# Mycolicibacterium smegmatis Mpr protein (MSMEG_1236)

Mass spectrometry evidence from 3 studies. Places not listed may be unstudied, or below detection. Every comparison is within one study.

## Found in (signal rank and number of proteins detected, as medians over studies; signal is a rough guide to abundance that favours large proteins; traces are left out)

- cultured cells; #470 of 1700 (3 studies, 140 to 1100)

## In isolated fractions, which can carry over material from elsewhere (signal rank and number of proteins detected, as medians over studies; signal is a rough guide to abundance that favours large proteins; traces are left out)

- cultured cells, ribosomes; #230 of 3100 (1 study)

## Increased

- zinc-limited vs zinc-replete medium, in Mycolicibacterium smegmatis mc2155 wild-type cultures: 13x (n=3)